**PE O-18:0_20:4**

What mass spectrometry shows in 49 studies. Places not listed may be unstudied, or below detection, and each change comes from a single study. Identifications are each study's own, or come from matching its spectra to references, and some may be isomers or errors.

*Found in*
blood plasma (Homo sapiens)  7 studies
blood plasma (Mus musculus)  4 studies
liver (Mus musculus)  3 studies
A549 cells (Homo sapiens)  2 studies
left ventricle (Homo sapiens)  2 studies
iPSC-derived microglia (Homo sapiens)  2 studies
MIA PaCa-2 cells (Homo sapiens)  2 studies
heart (Mus musculus)  2 studies
bone marrow-derived macrophages (Mus musculus)  2 studies
basal ganglia (Mus musculus)  2 studies
cerebellum (Mus musculus)  2 studies
cerebral cortex (Mus musculus)  2 studies
hippocampus (Mus musculus)  2 studies
hypothalamus (Mus musculus)  2 studies
medulla (Mus musculus)  2 studies
midbrain (Mus musculus)  2 studies
olfactory bulb (Mus musculus)  2 studies
pons (Mus musculus)  2 studies
thalamus (Mus musculus)  2 studies
skeletal muscle (Danio rerio)  1 study
K562 cells (Homo sapiens)  1 study
tongue (Homo sapiens)  1 study
A549 cells (Homo sapiens with Rickettsia parkeri)  1 study
umbilical cord blood plasma (Homo sapiens)  1 study
U2OS cells (Homo sapiens)  1 study
MCF-7 cells (Homo sapiens)  1 study
T-47D cells (Homo sapiens)  1 study
PANC-1 cells (Homo sapiens)  1 study
HAP1 cells (Homo sapiens)  1 study
HEK293 cells (Homo sapiens)  1 study
HT-1080 cells (Homo sapiens)  1 study
microglia (Homo sapiens)  1 study
adrenal gland (Mus musculus)  1 study
small intestine (Mus musculus)  1 study
testis (Mus musculus)  1 study
retina (Mus musculus)  1 study
blood serum (Mus musculus)  1 study
blood serum (Mus musculus with Toxoplasma gondii)  1 study
lung (Mus musculus)  1 study
lung (Mus musculus with Mycobacterium tuberculosis)  1 study
heart ventricle (Mus musculus)  1 study
liver tumor (Mus musculus)  1 study
brain (Mus musculus)  1 study
microglia (Mus musculus)  1 study
cortex (Mus musculus)  1 study
spleen (Myotis lucifugus)  1 study
spleen (Myotis lucifugus with Pseudogymnoascus destructans)  1 study
white adipose tissue (Myotis lucifugus)  1 study
blood plasma (Rattus norvegicus)  1 study

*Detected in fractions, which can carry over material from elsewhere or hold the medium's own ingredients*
skeletal muscle, mitochondria (Homo sapiens)  1 study
heart, mitochondria (Mus musculus)  1 study
kidney cortex, mitochondria (Rattus norvegicus)  1 study

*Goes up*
dnPI3K transgene (homozygous) vs non-transgenic, females [atria of approximately 20-week-old female FVB/N mice]: 1.6× (n=10)
high-fat diet for 10 weeks vs chow diet, both in adult mice [blood plasma of male C57BL/6 mice]: 2.7× (n=10)
alkylglycerol diet vs standard chow, in dilated cardiomyopathy [blood plasma of 26-week-old female mice]: 3.8× (n=7)
alkylglycerol diet vs standard chow, in non-transgenic mice [blood plasma of 26-week-old female mice]: 2.9× (n=11)
alkylglycerol diet vs standard chow, in dilated cardiomyopathy [blood plasma of 26-week-old male mice]: 2.6× (n=8)
acetylated LDL preload vs untreated [bone marrow-derived macrophages from male C57BL/6J mice]: 1.7× (n=4)
TLR3 ligand (48 h) vs untreated [bone marrow-derived macrophages from male C57BL/6J mice]: 1.7× (n=4)
TLR4 ligand (24 h) vs untreated [bone marrow-derived macrophages differentiated in culture from C57BL/6J mice]: 1.8× (n=4)
TLR7 ligand (24 h) vs untreated [bone marrow-derived macrophages differentiated in culture from C57BL/6J mice]: 1.5× (n=4)
TLR3 ligand (48 h) vs untreated [bone marrow-derived macrophages differentiated in culture from C57BL/6J mice]: 1.5× (n=4)
TLR4 ligand (48 h) vs untreated [bone marrow-derived macrophages differentiated in culture from C57BL/6J mice]: 1.5× (n=4)
TLR7 ligand (48 h) vs untreated [bone marrow-derived macrophages differentiated in culture from C57BL/6J mice]: 1.6× (n=4)
TLR3 ligand (48 h) vs untreated, wild type [bone marrow-derived macrophages from C57BL/6J mice]: 1.6× (n=3)
TLR4 ligand (48 h) vs untreated, wild type [bone marrow-derived macrophages from C57BL/6J mice]: 1.7× (n=4)
TLR3 ligand (48 h) vs untreated, TRIF knockout [bone marrow-derived macrophages from C57BL/6J mice]: 1.8× (n=4)
TLR4 ligand (48 h) vs untreated [bone marrow-derived macrophages from C57BL/6J mice]: 1.9× (n=4)
TLR4 ligand (48 h) vs untreated, in MyD88 knockout [bone marrow-derived macrophages from C57BL/6J mice]: 1.5× (n=4)
interferon-beta vs untreated [bone marrow-derived macrophages from C57BL/6J mice, wild-type]: 1.7× (n=4)
interferon-gamma vs untreated [bone marrow-derived macrophages from C57BL/6J mice, wild-type]: 1.6× (n=4)
TLR3 ligand vs untreated [bone marrow-derived macrophages from C57BL/6J mice, wild-type]: 1.9× (n=4)
TLR4 ligand vs untreated [bone marrow-derived macrophages from C57BL/6J mice, wild-type]: 2.1× (n=4)
TLR4 ligand plus interferon-gamma vs untreated [bone marrow-derived macrophages from C57BL/6J mice, wild-type]: 3.3× (n=4)
16 weeks vs 3 weeks old [cerebellum of male and female C57BL/6NCrl mice]: 1.6× (n=16)
atorvastatin (72 h) vs untreated [patient-derived dedifferentiated liposarcoma cell lines]: 1.9× (n=18)
outer layer of 3D spheroid vs 2D monolayer [human HCT 116 colon carcinoma cells]: 1.6× (n=4)
alkylglycerol diet vs standard chow, in dilated cardiomyopathy [ventricles of 26-week-old female mice]: 11× (n=7)
alkylglycerol diet vs standard chow, in non-transgenic mice [ventricles of 26-week-old female mice]: 14× (n=11)
alkylglycerol diet vs standard chow, in dilated cardiomyopathy [ventricles of 26-week-old male mice]: 8.2× (n=8)
alkylglycerol diet vs standard chow, in non-transgenic mice [ventricles of 26-week-old male mice]: 11× (n=7)
GBA1 knockout vs wild type [human iPSC-derived microglia-like cells (iMG)]: 2.5× (n=3)
giredestrant (7 days) vs DMSO [human MCF-7 breast cancer cells]: 1.7× (n=4)
giredestrant (14 days) vs DMSO [human MCF-7 breast cancer cells]: 1.8× (n=4)
giredestrant (1 nM, 7 days) vs DMSO [human MCF-7 breast cancer cells]: 1.6× (n=4)
giredestrant (1 nM, 7 days) vs DMSO [human T-47D breast cancer cells]: 1.9× (n=4)
palbociclib (200 nM, 7 days) vs DMSO [human T-47D breast cancer cells]: 2.1× (n=4)
giredestrant plus palbociclib (7 days) vs DMSO [human T-47D breast cancer cells]: 2.4× (n=4)
dimerizer (24 h) vs untreated [human U2OS osteosarcoma cells expressing Dmr-PERK]: 2× (n=3)

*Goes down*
LPS plus IFNγ vs untreated [bone marrow-derived macrophages from mice]: 1.6× (n=4)
chronic 10% CCl4 vs olive oil control [liver of adult male mice]: 3.2× (n=6)
acute 1% CCl4 vs olive oil control [liver of adult male mice]: 1.6× (n=6)
acute 5% CCl4 vs olive oil control [liver of adult male mice]: 1.8× (n=6)
Fads2 knockout vs wild type [small intestine of 8-10 week old male C57BL/6J mice]: 7.2× (n=3)
Fads2 knockout vs wild type [testis of 8-10 week old male C57BL/6J mice]: 2× (n=3)